**BT_0658 Gly-zipper_Omp domain-containing protein in Bacteroides thetaiotaomicron [Q8AA07]**

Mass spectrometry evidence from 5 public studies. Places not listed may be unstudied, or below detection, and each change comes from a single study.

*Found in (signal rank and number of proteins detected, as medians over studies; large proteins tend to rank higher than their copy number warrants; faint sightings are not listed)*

- cultured cells (Bacteroides thetaiotaomicron with Agathobacter rectalis) | rank 740 of 2000 (1 study)
- cultured cells | rank 850 of 1900 (4 studies, 650 to 1000)

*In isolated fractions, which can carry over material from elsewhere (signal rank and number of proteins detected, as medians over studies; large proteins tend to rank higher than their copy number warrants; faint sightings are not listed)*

- cultured cells, membranes | rank 330 of 3200 (1 study)